ABHD14A-ACY1 (ABHD14A-ACY1 readthrough) in Homo sapiens

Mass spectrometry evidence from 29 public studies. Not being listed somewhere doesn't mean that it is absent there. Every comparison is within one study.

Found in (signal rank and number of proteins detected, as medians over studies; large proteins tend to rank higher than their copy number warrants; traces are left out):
- liver perfusate [no. 7 of 170 (1 study)]
- iPSC-derived retinal pigment epithelium [no. 910 of 7600 (1 study)]
- GSC456 glioblastoma stem cells [no. 960 of 7000 (1 study)]
- OKF6/TERT1 cells [no. 1000 of 4100 (1 study)]
- prefrontal cortex [no. 640 of 1600 (1 study)]
- LM2 cells [no. 1800 of 7400 (1 study)]
- municipal wastewater influent (microbial community with Homo sapiens) [no. 2400 of 9000 (1 study)]
- coronary artery smooth muscle cells [no. 1600 of 3600 (2 studies, 1300 to 1900)]
- KCNR cells [no. 2500 of 8700 (1 study)]
- iPSC-derived astrocytes (Homo sapiens with JC polyomavirus) [no. 2400 of 7600 (1 study)]
- iPSC-derived cardiomyocytes [no. 2600 of 8600 (2 studies, 1200 to 4000)]
- pancreatic islets [no. 2100 of 4700 (1 study)]
- MEL202 R625G-DEG cells [no. 2900 of 7900 (1 study)]
- Mast97 cells [no. 3400 of 8700 (1 study)]
- K029A cells [no. 3000 of 6600 (1 study)]
- craniopharyngioma [no. 3000 of 5300 (1 study)]
- SEM cells [no. 3800 of 8100 (1 study)]
- MAST109 cells [no. 4200 of 8700 (1 study)]
- white matter [no. 3800 of 6900 (1 study)]
- proximal tubular epithelial cells [no. 4000 of 6400 (1 study)]
- MCF-7 cells [no. 4400 of 7800 (1 study)]
- NCI-H929 cells [no. 4600 of 8500 (1 study)]
- JJN-3 cells [no. 5100 of 8400 (1 study)]
- Ewing sarcoma cells [no. 5000 of 7300 (1 study)]

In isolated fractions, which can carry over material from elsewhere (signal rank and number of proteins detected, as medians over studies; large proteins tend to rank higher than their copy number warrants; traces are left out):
- kidney tubulointerstitium, cellular fraction [no. 210 of 2000 (1 study)]
- glomerulus, extracellular matrix-enriched fraction [no. 200 of 1100 (1 study)]

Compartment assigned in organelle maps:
- cytosol [HEK293 cells, SGBS adipocytes, SGBS preadipocytes]

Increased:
- H9 human embryonic stem cells differentiating into induced neurons by NGN2 induction | day 1 vs day 0 of neuronal differentiation | 1.5x (n=2)
- H9 human embryonic stem cells differentiating into induced neurons by NGN2 induction | day 2 vs day 0 of neuronal differentiation | 1.7x (n=2)
- H9 human embryonic stem cells differentiating into induced neurons by NGN2 induction | day 4 vs day 0 of neuronal differentiation | 3.6x (n=2)
- H9 human embryonic stem cells differentiating into induced neurons by NGN2 induction | day 6 vs day 0 of neuronal differentiation | 4.4x (n=2); this study has 3 more such comparisons
- human K029A melanoma cells | chronic BRAF-inhibitor resistant vs parental, both DMSO-treated | 2.2x (n=3)

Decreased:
- differentiated polarized monolayers of human ARPE-19 cells | LPS (24 h) vs untreated | 2.6x (n=3)
- human KOLF2.1J iPSCs differentiated into neurons in culture | day 7 of neuronal differentiation vs undifferentiated iPSCs | 1.5x (n=5)
- human KOLF2.1J iPSCs differentiated into neurons in culture | day 14 of neuronal differentiation vs undifferentiated iPSCs | 2.3x (n=5)